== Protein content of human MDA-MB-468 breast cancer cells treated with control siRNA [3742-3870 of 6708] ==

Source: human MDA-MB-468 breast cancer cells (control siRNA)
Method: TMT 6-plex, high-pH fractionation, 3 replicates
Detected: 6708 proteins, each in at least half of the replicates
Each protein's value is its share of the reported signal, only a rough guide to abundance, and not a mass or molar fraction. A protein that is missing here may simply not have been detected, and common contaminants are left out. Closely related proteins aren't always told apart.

COMM domain-containing protein 5 (COMMD5): 37 ppm
NADH dehydrogenase [ubiquinone] 1 beta subcomplex subunit 5, mitochondrial (NDUFB5): 37 ppm
Pre-mRNA-splicing regulator WTAP (WTAP): 37 ppm
Methyl-CpG-binding domain protein 1 (MBD1): 37 ppm
StAR-related lipid transfer protein 7, mitochondrial (STARD7): 37 ppm
Methylglutaconyl-CoA hydratase, mitochondrial (AUH): 37 ppm
Phosphofurin acidic cluster sorting protein 1 (PACS1): 37 ppm
Ubiquitin-conjugating enzyme E2 E1 (UBE2E1): 37 ppm
Sulfotransferase 2B1 (SULT2B1): 37 ppm
Serum response factor-binding protein 1 (SRFBP1): 37 ppm
Glutamyl-tRNA(Gln) amidotransferase subunit B, mitochondrial (GATB): 37 ppm
Phosphatidylinositol-3,5-bisphosphate 3-phosphatase MTMR6 (MTMR6): 37 ppm
COMM domain-containing protein 2 (COMMD2): 37 ppm
Protein jagunal homolog 1 (JAGN1): 37 ppm
Centromere protein V (CENPV): 37 ppm
Nectin-4 (NECTIN4): 37 ppm
Heme A synthase COX15 (COX15): 37 ppm
Protein FRG1 (FRG1): 37 ppm
Phosphorylase b kinase regulatory subunit alpha, skeletal muscle isoform (PHKA1): 37 ppm
Serine/threonine-protein phosphatase 2A 56 kDa regulatory subunit alpha isoform (PPP2R5A): 37 ppm
2',5'-phosphodiesterase 12 (PDE12): 37 ppm
Condensin-2 complex subunit G2 (NCAPG2): 37 ppm
AKT-interacting protein (AKTIP): 37 ppm
ADP-ribosylation factor-binding protein GGA2 (GGA2): 37 ppm
Abscission/NoCut checkpoint regulator (ZFYVE19): 37 ppm
C2 domain-containing protein 2 (C2CD2): 37 ppm
Monocarboxylate transporter 1 (SLC16A1): 37 ppm
Steroid receptor RNA activator 1 (SRA1): 37 ppm
Protein mono-ADP-ribosyltransferase PARP12 (PARP12): 37 ppm
Bcl-2-like protein 13 (BCL2L13): 37 ppm
SNARE-associated protein Snapin (SNAPIN): 36 ppm
N-sulphoglucosamine sulphohydrolase (SGSH): 36 ppm
Ras-related protein Rab-4B (RAB4B): 36 ppm
Protein PALS1 (PALS1): 36 ppm
DNA replication complex GINS protein PSF2 (GINS2): 36 ppm
Serine hydrolase BPHL (BPHL): 36 ppm
Selenocysteine lyase (SCLY): 36 ppm
WD repeat-containing protein 48 (WDR48): 36 ppm
Splicing regulator SDE2 (SDE2): 36 ppm
Signal recognition particle 19 kDa protein (SRP19): 36 ppm
Leucine-rich repeat-containing protein 42 (LRRC42): 36 ppm
TBC1 domain family member 13 (TBC1D13): 36 ppm
UPF0696 protein C11orf68 (C11orf68): 36 ppm
Succinate dehydrogenase assembly factor 2, mitochondrial (SDHAF2): 36 ppm
NADH dehydrogenase [ubiquinone] iron-sulfur protein 4, mitochondrial (NDUFS4): 36 ppm
N-alpha-acetyltransferase 40 (NAA40): 36 ppm
Interleukin-18 (IL18): 36 ppm
E3 ubiquitin-protein ligase makorin-2 (MKRN2): 36 ppm
(3R)-3-hydroxyacyl-CoA dehydrogenase (HSD17B8): 36 ppm
Protein zyg-11 homolog B (ZYG11B): 36 ppm
HCLS1-associated protein X-1 (HAX1): 36 ppm
F-BAR domain only protein 2 (FCHO2): 36 ppm
GRB2-associated-binding protein 2 (GAB2): 36 ppm
SRSF protein kinase 2 (SRPK2): 36 ppm
Inactive hydroxysteroid dehydrogenase-like protein 1 (HSDL1): 36 ppm
Arylamine N-acetyltransferase 1 (NAT1): 36 ppm
Lysine-specific demethylase 5B (KDM5B): 36 ppm
Syntaxin-10 (STX10): 36 ppm
PHD finger protein 14 (PHF14): 36 ppm
Serine/threonine-protein phosphatase 2A 56 kDa regulatory subunit gamma isoform (PPP2R5C): 36 ppm
Tonsoku-like protein (TONSL): 36 ppm
Mitochondrial import inner membrane translocase subunit Tim21 (TIMM21): 36 ppm
Vacuolar protein sorting-associated protein 16 homolog (VPS16): 36 ppm
Lysine-specific demethylase 5C (KDM5C): 36 ppm
Large ribosomal subunit protein uL10m (MRPL10): 36 ppm
Bromodomain-containing protein 3 (BRD3): 36 ppm
Serine/threonine-protein kinase Chk1 (CHEK1): 36 ppm
Heparan sulfate 2-O-sulfotransferase 1 (HS2ST1): 36 ppm
Dedicator of cytokinesis protein 1 (DOCK1): 36 ppm
Pre-mRNA-splicing factor 38A (PRPF38A): 36 ppm
Obscurin-like protein 1 (OBSL1): 36 ppm
18S rRNA (guanine-N(7))-methyltransferase (BUD23): 36 ppm
Integrator complex subunit 6 (INTS6): 36 ppm
3-ketodihydrosphingosine reductase (KDSR): 36 ppm
Huntingtin-interacting protein K (HYPK): 35 ppm
Transmembrane protein 11, mitochondrial (TMEM11): 35 ppm
Vam6/Vps39-like protein (VPS39): 35 ppm
Protein CMSS1 (CMSS1): 35 ppm
Multiple myeloma tumor-associated protein 2 (MMTAG2): 35 ppm
GPI-anchor transamidase component PIGU (PIGU): 35 ppm
Alpha-1,3/1,6-mannosyltransferase ALG2 (ALG2): 35 ppm
Serine/threonine-protein kinase Nek9 (NEK9): 35 ppm
Peptidyl-tRNA hydrolase 2, mitochondrial (PTRH2): 35 ppm
Myoglobin (MB): 35 ppm
Serine/threonine-protein phosphatase 4 regulatory subunit 2 (PPP4R2): 35 ppm
Protein TASOR (TASOR): 35 ppm
Bis(5'-nucleosyl)-tetraphosphatase [asymmetrical] (NUDT2): 35 ppm
Histone-lysine N-methyltransferase 2A (KMT2A): 35 ppm
Glutaredoxin-related protein 5, mitochondrial (GLRX5): 35 ppm
Pseudouridylate synthase 1 homolog (PUS1): 35 ppm
2'-5'-oligoadenylate synthase-like protein (OASL): 35 ppm
Cell division cycle-associated protein 2 (CDCA2): 35 ppm
Integrator complex subunit 11 (INTS11): 35 ppm
Protein O-glucosyltransferase 1 (POGLUT1): 35 ppm
Mediator of RNA polymerase II transcription subunit 1 (MED1): 35 ppm
UDP-glucose:glycoprotein glucosyltransferase 2 (UGGT2): 35 ppm
Alpha-1,2-mannosyltransferase ALG9 (ALG9): 35 ppm
Large ribosomal subunit protein uL18m (MRPL18): 35 ppm
RasGAP-activating-like protein 1 (RASAL1): 35 ppm
tRNA (guanine(6)-N(2))-methyltransferase THUMP3 (THUMPD3): 35 ppm
Trafficking protein particle complex subunit 1 (TRAPPC1): 35 ppm
Exosome complex component RRP40 (EXOSC3): 35 ppm
Acylphosphatase (ACYP1): 35 ppm
COX assembly mitochondrial protein 2 homolog (CMC2): 35 ppm
OTU domain containing 6B, isoform CRA_b (OTUD6B): 35 ppm
Dyslexia-associated protein KIAA0319-like protein (KIAA0319L): 35 ppm
Cyclic GMP-AMP synthase (CGAS): 35 ppm
Interferon-stimulated 20 kDa exonuclease-like 2 (ISG20L2): 35 ppm
Tubulin beta-4A chain (TUBB4A): 35 ppm
E3 ubiquitin-protein ligase TRIM11 (TRIM11): 35 ppm
Germinal-center associated nuclear protein (MCM3AP): 35 ppm
Small ribosomal subunit protein uS12m (MRPS12): 35 ppm
Coiled-coil domain-containing protein 97 (CCDC97): 35 ppm
RNA polymerase II subunit A C-terminal domain phosphatase SSU72 (SSU72): 35 ppm
N(6)-adenosine-methyltransferase catalytic subunit METTL3 (METTL3): 35 ppm
28S rRNA (uridine-N(3))-methyltransferase (SPOUT1): 35 ppm
HLA class I histocompatibility antigen, alpha chain E (HLA-E): 35 ppm
Anaphase-promoting complex subunit 7 (ANAPC7): 35 ppm
Microsomal glutathione S-transferase 3 (MGST3): 34 ppm
Alpha-1,3-mannosyl-glycoprotein 2-beta-N-acetylglucosaminyltransferase (MGAT1): 34 ppm
Serine/threonine-protein kinase D2 (PRKD2): 34 ppm
E3 ISG15--protein ligase HERC5 (HERC5): 34 ppm
Protein 4.1 (EPB41): 34 ppm
LIM domain kinase 2 (LIMK2): 34 ppm
Glucose-induced degradation protein 8 homolog (GID8): 34 ppm
Protoporphyrinogen oxidase (PPOX): 34 ppm
Ceramide synthase 2 (CERS2): 34 ppm
Origin recognition complex subunit 1 (ORC1): 34 ppm
DNA polymerase subunit gamma-1 (POLG): 34 ppm